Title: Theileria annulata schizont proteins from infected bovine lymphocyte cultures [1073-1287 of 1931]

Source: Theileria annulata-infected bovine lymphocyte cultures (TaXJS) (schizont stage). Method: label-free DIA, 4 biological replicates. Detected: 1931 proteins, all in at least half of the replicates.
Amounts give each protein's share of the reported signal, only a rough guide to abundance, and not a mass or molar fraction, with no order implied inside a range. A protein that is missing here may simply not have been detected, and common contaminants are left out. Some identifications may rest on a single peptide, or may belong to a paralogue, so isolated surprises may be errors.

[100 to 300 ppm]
Uncharacterized protein (TA03270); RNA processing factor, putative (TA04340); ADP-ribosylation factor, putative (TA05080); RNA helicase, putative (TA05085); Ubiquitin-conjugating enzyme (E2), putative (TA05120); Synaptobrevin, putative (TA05360); Eukaryotic translation initiation factor 3 30 kDa subunit (TA05410); SWI/SNF family trascriptional activator protein, putative (TA06490); Mitochondrial inner membrane subunit, putative (TA06570); Eukaryotic translation initiation factor, putative (TA06920); Uncharacterized protein (TA07385); Uncharacterized protein (TA07725); Thioredoxin-like fold domain-containing protein (TA08105); Uncharacterized protein (TA08395); Tpr-related protein family member, putative (TA09285); Uncharacterized protein (TA09610); Ribonucleoside reductase, putative (TA09665); Theileria-specific sub-telomeric protein, SVSP family member, putative (TA09790); E3 ubiquitin protein ligase (TA11615).
Importin N-terminal domain-containing protein (TA12040); Protein yippee-like (TA12420); DNA replication licensing factor MCM2 (TA13680); RNA binding protein, putative (TA13725); Citrate synthase (TA14450); Uncharacterized protein (TA14665); THO complex subunit 2 (TA15675); Uncharacterized protein (TA16205); Uncharacterized protein (TA16630); Theileria-specific sub-telomeric protein, SVSP family, putative (TA17140); Lysophospholipase-like protein, putative (TA17285); Uncharacterized protein (TA17710); Uncharacterized protein (TA18460); Ubiquitin regulatory protein, putative (TA19160); Uncharacterized protein (TA19410); Bromodomain-containing protein, putative (TA19425); Uncharacterized protein (TA19450); WD40 domain protein, putative (TA19525); DNA-directed RNA polymerases I, II, and III subunit RPABC3 (TA19535).
Rna-binding protein, putative (TA20000); Iron-sulfur cluster assembly protein (TA20030); Uncharacterized protein (TA20660); DNA mismatch repair protein msh2, putative (TA20735); Immune mapped protein 2 N-terminal domain-containing protein (TAT_000014300); Coatomer subunit beta (TAT_000042700); Anamorsin homolog (TAT_000047600); tRNA pseudouridine(55) synthase (TAT_000054300); ATPTG10-like domain-containing protein (TAT_000061400); Short chain dehydrogenase, putative (TAT_000064500); SPRY domain/LisH/CTLH/CRA C-terminal to LisH motif domain containing protein, putative (TAT_000077300); ATP-dependent RNA helicase (TAT_000081300); Ribosomal protein L4/L1 family, putative (TAT_000088500); DNA polymerase (TAT_000089400); ATP synthase delta chain, putative (TAT_000092300); V-SNARE coiled-coil homology domain-containing protein (TAT_000098500); DnaJ-like molecular chaperone, putative (TAT_000106400); Mitochondrial phosphate carrier protein, putative (TAT_000109600); Uncharacterized protein (TAT_000110800).
Membrane protein, putative (TAT_000113300); EF-hand domain-containing protein (TAT_000123500); Ran binding protein, putative (TAT_000126300); WW domain/FF domain containing protein, putative (TAT_000133600); Sulfate transporter, putative (TAT_000160700); ATP-dependent RNA helicase (TAT_000166400); CS domain-containing protein (TAT_000173400); Uncharacterized protein (TAT_000175400); PI31 proteasome regulator C-terminal domain-containing protein (TAT_000178600); ATP synthase delta chain, mitochondrial (TAT_000191800); RNA polymerases N / 8 kDa subunit, putative (TAT_000193600); Methyltransferase TYW3/Met-10+ like-protein/Ribosomal protein L11 methyltransferase (PrmA)/Methyltransferase small domain containing protein, putative (TAT_000199900); Radical SAM superfamily, putative (TAT_000202000); Uncharacterized protein (TAT_000203600); cysteine--tRNA ligase (TAT_000222400); ATP-dependent (RNA) helicase, putative (TAT_000233700); Pre-mRNA-processing factor 19 (TAT_000235700); Uncharacterized protein (TAT_000241700); cGMP-dependent protein kinase (TAT_000264400).
Uncharacterized protein (TAT_000280700); Methionine aminopeptidase (TAT_000303000); GDP dissociation inhibitor, putative (TAT_000304600); 40S ribosomal S12-related protein, putative (TAT_000313000); Uncharacterized protein (TAT_000322400); 26S proteasome subunit, putative (TAT_000323600); Coatomer subunit delta (TAT_000327600); Uncharacterized protein (TAT_000329500); Structural maintenance of chromosomes protein (TAT_000335100); Zinc finger C-x8-C-x5-C-x3-H type (And similar), putative (TAT_000338800); Protein SEY1 homolog (TAT_000341800); Uncharacterized protein (TAT_000354200); WD domain, G-beta repeat, putative (TAT_000359200); Matrin-type domain-containing protein (TAT_000367300); S-adenosylmethionine synthase (TAT_000380200); Uncharacterized protein (TAT_000381700); Myosin, putative (TAV_000075900); ATPase, putative (TAV_000114700); Signal recognition particle 14 kDa protein (TAV_000261200).

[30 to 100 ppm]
Enolase (ENO); Ubiquitin-conjugating enzyme (MMS homologue), putative (TA02645); GTPase, putative (TA02800); t-SNARE coiled-coil homology domain-containing protein (TA02835); Tash-like protein, putative (TA03120); Uncharacterized protein (TA03475); Oxidoreductin, putative (TA04395); Origin recognition complex subunit 1 (TA04740); Macro domain-containing protein (TA05030); Phosphatidate phosphatase APP1 catalytic domain-containing protein (TA05105); DEAD-box-family helicase, putative (TA05645); RING-type domain-containing protein (TA05905).
Prefoldin subunit 3 (TA06440); U3 small nucleolar RNA-associated protein 14 (TA06990); MI domain-containing protein (TA07410); DNA-directed RNA polymerase subunit beta (TA07900); Phosphorylase phosphatase, putative (TA08640); Letm1 RBD domain-containing protein (TA08985); U5 snRNP subunit, putative (TA09375); Isocitrate dehydrogenase (TA10850); Proteasome subunit beta (TA10875); Theileria-specific sub-telomeric protein, SVSP family, putative (TA11410); Dihydroorotate dehydrogenase (quinone), mitochondrial (TA11695); Erythrocyte membrane-associated malaria antigen-like (TA11805).
Uncharacterized protein (TA12065); Endonuclease/exonuclease/phosphatase domain-containing protein (TA12335); Histone acetyltransferase, GCN5-like, putative (TA12555); Apurinic/apyrimidinic endonuclease Apn1-like, putative (TA12590); Autophagy-related protein (TA12615); Uncharacterized protein (TA12670); Serine/threonine-protein phosphatase (TA12680); Splicing factor 3 subunit 1, putative (TA12905); SWIM-type domain-containing protein (TA13240); DNA polymerase delta small subunit, putative (TA13340); DNAJ-like sec63 homologue, putative (TA13480); Uncharacterized protein (TA13705).
Kinetochore protein Nuf2 N-terminal domain-containing protein (TA13795); Serine/threonine-protein phosphatase (TA15515); SfiI-subtelomeric related protein family member, putative (TA15525); Metallo-protease, putative (TA15895); ADP-ribosylation factor (ARF) GTP-ase activating protein, putative (TA16340); DnaJ-like molecular chaperone, putative (TA16620); Histone deacetylase family protein, putative (TA17590); Dead/deah-like helicase, putative (TA17645); TB2/DP1, HVA22 family (TA17955); Mitochondrial import inner membrane translocase subunit (TA17995); Uncharacterized protein (TA18110); Uncharacterized protein (TA18120).
SUMO-activating enzyme subunit (TA18995); cysteine desulfurase (TA19715); Uncharacterized protein (TAT_000017000); Uncharacterized protein (TAT_000018900); Bromodomain protein, putative (TAT_000036900); Histone acetyltransferase gcn5-related, putative (TAT_000047700); Zinc finger motif, C2HC5-type, putative (TAT_000052500); RNA-binding protein, putative (TAT_000057500); HAP-family transcription factor, putative (TAT_000058300); Nucleotidyl transferase/Bacterial transferase hexapeptide (Six repeats), putative (TAT_000058900); Uncharacterized protein (TAT_000067900); Inositol hexakisphosphate and diphosphoinositol-pentakisphosphate kinase (TAT_000068300).
Acyl CoA binding protein, putative (TAT_000073600); 60S ribosomal export protein NMD3 (TAT_000081800); Proteasome subunit beta (TAT_000087000); ATP-dependent Clp protease adaptor protein ClpS, putative (TAT_000096600); Polymorphic antigen-like protein, putative (TAT_000098200); Patatin-family phospholipase, putative (TAT_000104300); Paraquat-inducible protein A, putative (TAT_000110500); dAMP1 SANT/Myb-like domain-containing protein (TAT_000117000); Protein phosphatase 2C, putative (TAT_000128200); DNA primase (TAT_000132600); Uncharacterized protein (TAT_000135500); Actin-related protein, putative (TAT_000145800).
Proteasome subunit y, putative (TAT_000160100); ABC transporter protein, putative (TAT_000170800); Oxysterol binding protein-related protein 1, putative (TAT_000176500); Uncharacterized protein (TAT_000179400); Lon protease homolog 2, mitochondrial, putative (TAT_000181100); Uncharacterized protein (TAT_000183600); Uncharacterized protein (TAT_000187500); Vesicle-trafficking protein SEC22b (TAT_000188100); Nas2 N-terminal domain-containing protein (TAT_000189000); WD domain, G-beta repeat, putative (TAT_000190300); SfiI-subtelomeric related protein family member (TAT_000195900); Ubiquitin-conjugating enzyme e2, putative (TAT_000201200).
C2H2 type zinc-finger (2 copies), putative (TAT_000206500); Spliceosome-associated factor, putative (TAT_000223400); Syntaxin binding protein 2, putative (TAT_000225500); ABC transporter, putative (TAT_000230900); Membrane transporter, putative (TAT_000251100); Uncharacterized protein (TAT_000252200); SAC3/GNAP family-related protein, putative (TAT_000278100); N-terminal region of Chorein, a TM vesicle-mediated sorter, putative (TAT_000279900); DNA-directed RNA polymerase subunit beta (TAT_000287000); Histone deacetylase family protein, putative (TAT_000290500); Bucentaur or craniofacial development, putative (TAT_000295100); Kinetochore protein SPC25 (TAT_000296400).
COPI associated protein (TAT_000296900); Cell cycle regulator protein, putative (TAT_000301000); Pumilio-family RNA-binding protein, putative (TAT_000320700); Phosducin thioredoxin-like domain-containing protein (TAT_000322100); Triosephosphate isomerase (TAT_000340700); rRNA adenine N(6)-methyltransferase (TAT_000341700); KRI1-like family/KRI1-like family C-terminal, putative (TAT_000343500); Galactose oxidase, central domain/Kelch motif containing protein, putative (TAT_000353400); SWI/SNF-related chromatin remodelling factor (ISWI homologue), putative (TAT_000353900); Gpi16 subunit, GPI transamidase component, putative (TAT_000357100); SART-1 family, putative (TAT_000362100); Tudor domain-containing protein (TAT_000362300).
60S ribosomal protein P1, putative (TAT_000363100); Uncharacterized protein (TAT_000364500); Methionine aminopeptidase (TAT_000368700); RNA recognition motif. (A.k.a. RRM, RBD, or RNP domain)/RNA recognition motif (A.k.a. RRM, RBD, or RNP domain), putative (TAT_000375700); Vesicle trafficking protein (SEC7 homologue), putative (TAT_000378900); Ubiquitin-like protease (Ul), putative (TAT_000379000); RING-type E3 ubiquitin transferase (TAT_000380400); Uncharacterized protein (TAT_000381100); Theileria-specific sub-telomeric protein, SVSP family member, putative (TAT_000383400); Uncharacterized protein (TAV_000269000); Uncharacterized protein (TAV_000349600); SET domain containing protein, putative (TAV_000373100).